## Gallus gallus Nuclear receptor coactivator 5 (NCOA5)

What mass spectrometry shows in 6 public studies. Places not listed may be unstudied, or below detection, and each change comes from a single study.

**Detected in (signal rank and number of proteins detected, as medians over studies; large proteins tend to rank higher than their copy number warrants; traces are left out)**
chondrogenic micromass culture — #2300 of 5900 (1 study)
bursa of Fabricius (Gallus gallus with Reticuloendotheliosis virus) — #2400 of 5600 (1 study)
brain — #2700 of 6300 (1 study)
DT40 cells — #2500 of 5100 (2 studies, 2300 to 2600)

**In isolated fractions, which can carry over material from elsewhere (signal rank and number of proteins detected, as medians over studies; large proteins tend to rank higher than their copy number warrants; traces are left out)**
DT40 cells, chromatin — #730 of 4200 (1 study)

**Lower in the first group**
day 15 vs day 1 of chondrogenic culture, in chondrogenic micromass cultures from chicken embryonic limb bud chondroprogenitor cells: 2× (n=3)

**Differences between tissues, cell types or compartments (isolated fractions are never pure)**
migrasomes (collagen) vs cell body, in Gallus gallus embryo cells: 2.2× lower (n=3)
migrasomes (trypsin) vs cell body, in Gallus gallus embryo cells: 2.5× lower (n=2)